# GlcCer 41:1;O2

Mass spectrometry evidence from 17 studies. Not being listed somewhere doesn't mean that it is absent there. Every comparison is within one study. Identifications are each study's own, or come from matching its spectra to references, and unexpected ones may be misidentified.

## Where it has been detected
blood plasma (Homo sapiens): 4 studies
blood serum (Homo sapiens): 2 studies
basal ganglia (Mus musculus): 2 studies
cerebellum (Mus musculus): 2 studies
hypothalamus (Mus musculus): 2 studies
medulla (Mus musculus): 2 studies
midbrain (Mus musculus): 2 studies
pons (Mus musculus): 2 studies
thalamus (Mus musculus): 2 studies
duodenum (Canis lupus familiaris): 1 study
ileum (Canis lupus familiaris): 1 study
colon (Canis lupus familiaris): 1 study
rectum (Canis lupus familiaris): 1 study
MDA-MB-468 cells (Homo sapiens): 1 study
urine (Homo sapiens): 1 study
K562 cells (Homo sapiens): 1 study
liver (Homo sapiens): 1 study
stool (Homo sapiens): 1 study
peritoneal macrophages (Mus musculus): 1 study
bone marrow-derived macrophages (Mus musculus): 1 study
gastric antrum (Mus musculus): 1 study
gastric corpus (Mus musculus): 1 study
cerebral cortex (Mus musculus): 1 study
hippocampus (Mus musculus): 1 study
olfactory bulb (Mus musculus): 1 study
lung airways (Mus musculus): 1 study
blood plasma (Rattus norvegicus): 1 study

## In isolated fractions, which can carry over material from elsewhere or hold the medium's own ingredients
gastric antrum, isolated glands (Mus musculus): 1 study
gastric corpus, isolated glands (Mus musculus): 1 study

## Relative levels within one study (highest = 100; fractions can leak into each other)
Mus musculus: pons 100, medulla 100, cerebellum 72, thalamus 69, down to olfactory bulb 26

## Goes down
blood plasma of rats fed a high-fat diet vs blood plasma of rats fed a low-fat control diet; high-fat diet vs low-fat control diet, after meal: 1.7x (n=10)
microdissected lung airways of adult male BALB/c mice; house dust mite sensitization vs saline, filtered air: 2.2x (n=8)